# hdeB Acid stress chaperone HdeB, Escherichia coli

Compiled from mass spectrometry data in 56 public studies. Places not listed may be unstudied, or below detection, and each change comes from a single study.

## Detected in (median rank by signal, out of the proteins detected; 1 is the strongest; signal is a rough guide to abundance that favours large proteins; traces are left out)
  cultured cells (Escherichia coli with Escherichia phage hildybeyeler)	#72 of 2400 (1 study)
  cultured cells (Escherichia coli with Eggerthella lenta)	#170 of 1300 (1 study)
  cultured cells	#270 of 1800 (44 studies, middle half 140 to 640)
  biofilm	#800 of 2100 (2 studies, 470 to 1100)
  adhered cells	#690 of 1000 (1 study)
  cultured cells (Escherichia coli with Escherichia virus T7)	#1600 of 2700 (1 study)

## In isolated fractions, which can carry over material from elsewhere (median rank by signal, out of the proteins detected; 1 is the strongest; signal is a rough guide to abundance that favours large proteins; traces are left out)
  cultured cells, outer membrane vesicles	#10 of 210 (1 study)
  cultured cells, extracellular vesicles	#59 of 660 (2 studies, 50 to 68)
  cultured cells, biomineralized gold nanoparticles	#64 of 230 (1 study)
  cultured cells, Tris-soluble fraction	#210 of 830 (1 study)
  cultured cells, protein aggregates	#480 of 2400 (1 study)

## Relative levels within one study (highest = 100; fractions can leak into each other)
  fractions of cultured cells: Tris-soluble fraction 100, Tris/Triton X-100-soluble fraction 22

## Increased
  PDMS 1:80 vs PDMS 1:5 surface — Escherichia coli K-12 cells adhered for 3 h to polydimethylsiloxane (PDMS) surfaces — 2.6-fold (n=4)
  human serum vs RPMI medium, 2 h — Escherichia coli clinical strain B36 cells — 1.7-fold (n=6)
  nanopillar surface NW-850-5 vs smooth titanium control surface — Escherichia coli K12 cells recovered from titanium discs after 24 h — 1.6-fold (n=3)
  fur deletion vs wild type, anaerobic growth — uropathogenic Escherichia coli CFT073 cells grown in MOPS glucose minimal medium — 1.6-fold (n=3)
  early stationary phase vs exponential phase — Escherichia coli K-12 DH5α cells grown in M9LB medium — 2.3-fold (n=3)
  exponential phase vs lag phase — OOPS interphase (protein-RNA adducts) from UV-cross-linked Escherichia coli K-12 DH5α cells grown in M9LB medium — 1.8-fold (n=3)
  sdsR deletion vs wild type — Escherichia coli K-12 MG1655 cells grown in Gutnick minimal medium and nitrogen-starved for 24 h — 1.6-fold (n=3)
  nitroxoline-resistant mutant M1 vs wild type — Escherichia coli ATCC 25922 grown to early stationary phase in Mueller-Hinton broth — 8.6-fold (n=4)
  recA deletion vs wild type, both treated with ciprofloxacin — Escherichia coli clinical isolate FI10 cultures in LB medium — 1.8-fold (n=6)
  argR deletion vs wild type, both in glucose — Escherichia coli BW25113 cells grown in M9 minimal medium — 1.6-fold (n=3)
  argR deletion vs wild type, both in glucose plus L-arginine — Escherichia coli BW25113 cells grown in M9 minimal medium — 4.6-fold (n=3)
  argR deletion vs wild type, both in glucose plus casamino acids — Escherichia coli BW25113 cells grown in M9 minimal medium — 2-fold (n=3)
  glucose plus casamino acids vs glucose only, wild type — Escherichia coli BW25113 cells grown in M9 minimal medium — 4.4-fold (n=3); this study has 2 more such comparisons
  0.05 mM IPTG vs no IPTG, phaB plasmid — engineered E. coli strain MX203 cultures — 3.2-fold (n=3)
  0.5 mM IPTG vs no IPTG, phaB plasmid — engineered E. coli strain MX203 cultures — 3.5-fold (n=3)

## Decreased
  dnaKJ and lon deletion vs wild type — Escherichia coli MG1655 cells grown in LB — 18-fold (n=2)
  ssrA deletion vs wild type, both with pMW118 vector — Escherichia coli BW25113 cultures carrying the pMW118 vector — 1.6-fold (n=3)
  editing-deficient IleRS vs wild-type IleRS, both with clpB deletion and valine added — Escherichia coli K-12 cells — 12-fold (n=4)
  editing-deficient IleRS vs wild-type IleRS, both with clpB deletion and norvaline added — Escherichia coli K-12 cells — 7.2-fold (n=4)
  norvaline added vs no addition, editing-deficient IleRS with clpB deletion — Escherichia coli K-12 cells — 3.2-fold (n=4)
  valine added vs no addition, editing-deficient IleRS — Escherichia coli K-12 cells — 4.3-fold (n=4)
  norvaline added vs no addition, editing-deficient IleRS — Escherichia coli K-12 cells — 4.7-fold (n=4)
  combined ettA, uup, yheS and ybiT deletion vs wild type — Escherichia coli BW25113 total proteome — 1.6-fold (n=2)
  aerobic vs anaerobic growth, wild type — Escherichia coli K-12 MG1655 cells grown in MOPS glucose minimal medium — 2.2-fold (n=3)
  rpoB H526Y mutant vs wild type — Escherichia coli MG1655 cultures grown to mid-log phase — 20-fold (n=3)
  relA spoT double mutant vs wild type — Escherichia coli MG1655 cultures grown to mid-log phase — 10-fold (n=3)
  hfq deletion vs wild type — Escherichia coli K-12 MG1655 cells grown in Gutnick minimal medium and nitrogen-starved for 24 h — 22-fold (n=3)
  recA deletion vs wild type, both treated with ciprofloxacin — Escherichia coli ATCC 25922 cultures in LB medium — 2.1-fold (n=6)
  mnmA deletion vs wild type — Escherichia coli BW25113 cells grown anaerobically in LB with nitrate — 12-fold (n=3)
  K4M-derived strains (cnFDH) vs K4e parent (psFDH), during mevalonate production — formatotrophic engineered Escherichia coli strains carrying a mevalonate pathway plasmid, grown on formate and glucose — 10-fold (n=4)
  corramycin (0.125x MIC) vs DMSO — Escherichia coli ATCC 25922 cells grown in LB to early stationary phase — 2.6-fold (n=4)
  K4M* strain vs K4e parental strain, during mevalonate production — engineered formatotrophic Escherichia coli K4 strains carrying the mevalonate pathway plasmid — 3.4-fold (n=4)
  evolved K4Me1 vs K4e parental strain, during mevalonate production — engineered formatotrophic Escherichia coli K4 strains carrying the mevalonate pathway plasmid — 15-fold (n=4)
  evolved K4Me2 vs K4e parental strain, during mevalonate production — engineered formatotrophic Escherichia coli K4 strains carrying the mevalonate pathway plasmid — 22-fold (n=4)
  K4M* strain vs K4e parental strain — engineered formatotrophic Escherichia coli K4 strains — 2.5-fold (n=3); this study has 2 more such comparisons

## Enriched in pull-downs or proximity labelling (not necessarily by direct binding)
  DXPS-ABP 1 adduct pull-down vs biotin control — pull-downs from Escherichia coli MG1655 lysate with immobilized DXPS-ABP 1 adducts — 5.6-fold (n=3, technical repeats)

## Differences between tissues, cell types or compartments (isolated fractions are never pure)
  Tris/Triton X-100-soluble fraction vs Tris-soluble fraction — Escherichia coli K-12 MG1655 cells grown in LB to early stationary phase — 2.8-fold lower (n=3)
  outer membrane vesicles vs parent whole bacteria — Escherichia coli cultured cells — 2.8-fold higher (n=3)